Title: Macaca mulatta Sulfurtransferase (TST)

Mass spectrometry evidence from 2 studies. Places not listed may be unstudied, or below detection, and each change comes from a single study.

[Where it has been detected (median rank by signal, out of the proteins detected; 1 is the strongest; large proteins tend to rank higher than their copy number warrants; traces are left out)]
- liver | no. 91 of 4900 (1 study)
- kidney | no. 160 of 5900 (1 study)
- stomach | no. 390 of 6600 (1 study)
- fallopian tube | no. 460 of 6400 (1 study)
- cecum | no. 540 of 6500 (1 study)
- hypothalamus | no. 590 of 6100 (1 study)
- heart | no. 460 of 3300 (1 study)
- adrenal gland | no. 670 of 7100 (1 study)
- ileocecum | no. 590 of 5300 (1 study)
- duodenum | no. 700 of 5900 (1 study)
- pancreas | no. 670 of 5300 (1 study)
- ovary | no. 810 of 4400 (1 study)
- thymus | no. 1100 of 6800 (1 study)
- hippocampus | no. 1000 of 5800 (1 study)
- lung | no. 1200 of 6200 (1 study)
- skin of back | no. 1100 of 5300 (1 study)
- skeletal muscle | no. 720 of 2000 (1 study)
- uterus | no. 1100 of 4800 (1 study)
- thyroid gland | no. 1200 of 5000 (1 study)
- supramarginal gyrus | no. 1300 of 6200 (1 study)
- entorhinal cortex | no. 630 of 1300 (1 study)
- primary visual cortex | no. 620 of 1200 (1 study)
- facial skin | no. 1100 of 3400 (1 study)
- frontal pole | no. 1600 of 6000 (1 study)
- aortic arch | no. 1500 of 4800 (1 study)
- carotid artery | no. 1500 of 4500 (1 study)
- dorsolateral prefrontal cortex | no. 760 of 1100 (1 study)
- femoral vein | no. 1300 of 3300 (1 study)
- superior temporal gyrus | no. 1900 of 6000 (1 study)
- femoral artery | no. 1900 of 3500 (1 study)
- pituitary gland | no. 2700 of 7200 (1 study)
- spleen | no. 3100 of 6400 (1 study)